PA14_63130 DUF155 domain-containing protein in Pseudomonas aeruginosa

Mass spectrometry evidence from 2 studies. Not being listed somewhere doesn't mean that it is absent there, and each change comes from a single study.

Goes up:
- Pseudomonas aeruginosa UCBPP-PA14 cells in MOPS minimal medium; transition to carbon starvation (immediately after switch) vs 48 h nitrogen starvation: quantified only in Transition (n=4)
- Pseudomonas aeruginosa UCBPP-PA14 cells in MOPS minimal medium; nutrient-replete growth vs 48 h nitrogen starvation: quantified only in Nutrient replete (n=4)

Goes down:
- Pseudomonas aeruginosa PA14 liquid cultures; 3 h vs 1 h of growth: 1.8x (n=4)
- Pseudomonas aeruginosa PA14 liquid cultures; 6 h vs 1 h of growth: 2.2x (n=4)
- Pseudomonas aeruginosa PA14 liquid cultures; 10 h vs 1 h of growth: 2.5x (n=4)